# ltah-1.2 – Leuk-A4-hydro_C domain-containing protein in Caenorhabditis elegans

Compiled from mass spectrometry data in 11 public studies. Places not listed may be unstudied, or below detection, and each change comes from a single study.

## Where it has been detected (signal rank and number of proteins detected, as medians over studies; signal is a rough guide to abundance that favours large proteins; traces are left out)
whole animal: rank 1100 of 4700 (4 studies, 870 to 1600)
gonad: rank 900 of 2500 (1 study)
intestine: rank 850 of 2100 (1 study)
young adult: rank 2000 of 4900 (1 study)
whole organism: rank 2200 of 4900 (3 studies, 1400 to 2300)

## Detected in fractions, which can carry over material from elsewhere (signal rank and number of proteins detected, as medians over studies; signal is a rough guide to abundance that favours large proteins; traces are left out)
whole animal, insoluble fraction: rank 900 of 3900 (1 study)

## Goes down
insoluble protein aggregates from Caenorhabditis elegans; day 6 vs day 0, wild type: 8.1x (n=3)
whole Caenorhabditis elegans worms; ufd-3 mutant vs wild type: 1.8x (n=3)

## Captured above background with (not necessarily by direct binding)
TurboID proximity-labelling pull-downs from adult Caenorhabditis elegans; TurboID::PRG-1 pull-down vs TurboID::PIE-1 3'UTR control: 7.9x (n=3)

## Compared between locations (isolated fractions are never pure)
Caenorhabditis elegans; gonad vs intestine, tissue pooled from five worms: 2x lower (n=4)